**Felis catus OSTF1 (Osteoclast stimulating factor 1) [A0ABI7YNR4]**

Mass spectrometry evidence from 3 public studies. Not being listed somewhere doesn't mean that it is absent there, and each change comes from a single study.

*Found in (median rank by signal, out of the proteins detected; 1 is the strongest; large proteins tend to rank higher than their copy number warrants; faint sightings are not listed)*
renal medulla: no. 1300 of 2400 (1 study)
oocytes: no. 1400 of 3200 (1 study)
connective tissue: no. 1200 of 1800 (1 study)
renal cortex: no. 1800 of 2600 (1 study)